## FA 17:0

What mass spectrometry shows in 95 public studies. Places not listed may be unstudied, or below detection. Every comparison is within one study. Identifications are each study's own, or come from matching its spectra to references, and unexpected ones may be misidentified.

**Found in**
blood plasma (Homo sapiens) — 23 studies
blood serum (Mus musculus) — 9 studies
blood serum (Homo sapiens) — 8 studies
feces (Homo sapiens) — 4 studies
blood plasma (Mus musculus) — 4 studies
blood plasma (Rattus norvegicus) — 4 studies
feces (Mus musculus) — 3 studies
cecal contents (Mus musculus) — 3 studies
skeletal muscle (Bos taurus) — 2 studies
liver (Homo sapiens) — 2 studies
heart (Mus musculus) — 2 studies
brain (Mus musculus) — 2 studies
skeletal muscle (Mus musculus) — 2 studies
lung (Mus musculus) — 2 studies
liver (Mus musculus) — 2 studies
colon contents (Mus musculus) — 2 studies
right ventricle (Rattus norvegicus) — 2 studies
milk (Bos taurus) — 1 study
MDCK cells (Canis lupus familiaris) — 1 study
latex (Hevea brasiliensis) — 1 study
scalp (Homo sapiens) — 1 study
urine (Homo sapiens) — 1 study
iPSC-derived cardiomyocytes (Homo sapiens) — 1 study
blood serum (Homo sapiens with Plasmodium falciparum) — 1 study
fallopian tube epithelial cells (Homo sapiens) — 1 study
ovarian cancer cells (Homo sapiens) — 1 study
left ventricle (Homo sapiens) — 1 study
A549 cells (Homo sapiens) — 1 study
A549 cells (Homo sapiens with Rickettsia parkeri) — 1 study
umbilical cord blood plasma (Homo sapiens) — 1 study
red blood cells (Homo sapiens) — 1 study
blood (Homo sapiens) — 1 study
mammary epithelial stem-like cells (Homo sapiens) — 1 study
liver (Macaca fascicularis) — 1 study
blood serum (Macaca fascicularis) — 1 study
hepatic portal vein serum (Macaca fascicularis) — 1 study
blood plasma (Mirounga angustirostris) — 1 study
adrenal gland (Mus musculus) — 1 study
brown adipose tissue (Mus musculus) — 1 study
ear skin (Mus musculus) — 1 study
eye (Mus musculus) — 1 study
kidney (Mus musculus) — 1 study
small intestine (Mus musculus) — 1 study
white adipose tissue (Mus musculus) — 1 study
hindbrain (Mus musculus) — 1 study
cecal contents (Mus musculus with Clostridioides difficile) — 1 study
epididymal adipose tissue (Mus musculus) — 1 study
cerebral cortex (Mus musculus) — 1 study
blood (Mus musculus) — 1 study
bone marrow-derived macrophages (Mus musculus) — 1 study
blood plasma (Mus musculus with Plasmodium chabaudi) — 1 study
lung airways (Mus musculus) — 1 study
blood serum (Mus musculus with Toxoplasma gondii) — 1 study
cultured kidney cells (Mus musculus) — 1 study
colon mucosa (Mus musculus) — 1 study
inguinal adipose tissue (Mus musculus) — 1 study
perigonadal adipose tissue (Mus musculus) — 1 study
proximal small intestine contents (Mus musculus) — 1 study
mid small intestine contents (Mus musculus) — 1 study
distal small intestine contents (Mus musculus) — 1 study
extensor digitorum longus muscle (Mus musculus) — 1 study
soleus muscle (Mus musculus) — 1 study
gastrocnemius muscle (Mus musculus) — 1 study
spleen (Myotis lucifugus) — 1 study
spleen (Myotis lucifugus with Pseudogymnoascus destructans) — 1 study
rumen fluid (Ovis aries) — 1 study
fruit (Phoenix dactylifera) — 1 study
hippocampus (Rattus norvegicus) — 1 study
lung (Rattus norvegicus) — 1 study
liver (Rattus norvegicus) — 1 study
brown adipose tissue (Rattus norvegicus) — 1 study
white adipose tissue (Rattus norvegicus) — 1 study
kidney (Rattus norvegicus) — 1 study
heart (Rattus norvegicus) — 1 study
cultured cells (Trypanosoma brucei brucei) — 1 study
feces (microbial community with Homo sapiens) — 1 study

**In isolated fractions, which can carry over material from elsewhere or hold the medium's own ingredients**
culture medium (Cricetulus griseus) — 1 study
cultured cells, membranes (Escherichia coli) — 1 study
kidney cortex, mitochondria (Rattus norvegicus) — 1 study

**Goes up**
3 h after moderate-intensity exercise vs before exercise, in blood plasma of untrained adult men in the moderate-intensity exercise arm: 3.9-fold (n=9)
3 h after sprint-interval exercise vs before exercise, in blood plasma of untrained adult men in the sprint-interval exercise arm: 2.4-fold (n=10)
high-fat high-sugar diet vs chow diet control, in peripheral blood serum of aged male cynomolgus macaques: 2.4-fold (n=3)
offspring high-fat diet vs control diet, mothers on control diet, in serum of adult male C57BL/6J mice: 1.6-fold (n=7)
STZ plus high-fat diet (STAM) vs control at 7 weeks of age, in serum of male C57BL/6 STAM-model mice at 7 weeks of age: 2-fold (n=5)
TLR3 ligand (48 h) vs untreated, in bone marrow-derived macrophages differentiated in culture from C57BL/6J mice: 1.6-fold (n=4)
TLR4 ligand (48 h) vs untreated, in bone marrow-derived macrophages differentiated in culture from C57BL/6J mice: 1.5-fold (n=4)
TLR7 ligand (48 h) vs untreated, in bone marrow-derived macrophages differentiated in culture from C57BL/6J mice: 1.6-fold (n=4)
TLR3 ligand (48 h) vs untreated, wild type, in bone marrow-derived macrophages from C57BL/6J mice: 1.9-fold (n=3)
TLR4 ligand (48 h) vs untreated, wild type, in bone marrow-derived macrophages from C57BL/6J mice: 1.7-fold (n=4)
TLR2 ligand (48 h) vs untreated, in bone marrow-derived macrophages from C57BL/6J mice: 1.6-fold (n=4)
TLR3 ligand (48 h) vs untreated, in bone marrow-derived macrophages from C57BL/6J mice: 1.9-fold (n=4)
TLR4 ligand (48 h) vs untreated, in bone marrow-derived macrophages from C57BL/6J mice: 2-fold (n=4)
TLR7 ligand (48 h) vs untreated, in bone marrow-derived macrophages from C57BL/6J mice: 2-fold (n=4); this study has 2 more such comparisons
TLR3 ligand vs untreated, in bone marrow-derived macrophages from C57BL/6J mice, wild-type: 1.8-fold (n=4)
TLR4 ligand vs untreated, in bone marrow-derived macrophages from C57BL/6J mice, wild-type: 1.5-fold (n=4)
TLR4 ligand plus interferon-gamma vs untreated, in bone marrow-derived macrophages from C57BL/6J mice, wild-type: 1.6-fold (n=4)
30 h after C. difficile challenge vs before challenge, in cecal content of cefoperazone-treated adult C57BL/6 mice: 2-fold (n=7)
high-cellulose purified diet with 1.9% inulin vs low-fiber purified diet, both with anti-PD-1, in feces of female C57BL/6J mice bearing subcutaneous tumors: 1.6-fold (n=6)
high-cellulose purified diet with 8% inulin vs low-fiber purified diet, both with anti-PD-1, in feces of female C57BL/6J mice bearing subcutaneous tumors: 1.6-fold (n=6)
pasture-finished vs grain-finished, in cooked pectoralis profundus muscle of Black Angus cattle: 2.3-fold (n=18)

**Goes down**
60 min after insulin vs before insulin, in plasma of northern elephant seal pups fasting 1-2 weeks after weaning: 3.9-fold (n=4)
low-dose glucagon infusion 4 h vs before infusion, in blood plasma of healthy adults with overweight or obesity: 1.9-fold (n=11)
high-dose glucagon infusion 4 h vs before infusion, in blood plasma of healthy adults with overweight or obesity: 2.1-fold (n=10)
Fads2 knockout vs wild type, in brown adipose tissue of 8-10 week old male C57BL/6J mice: 2.1-fold (n=3)
Fads2 knockout vs wild type, in kidney of 8-10 week old male C57BL/6J mice: 1.8-fold (n=3)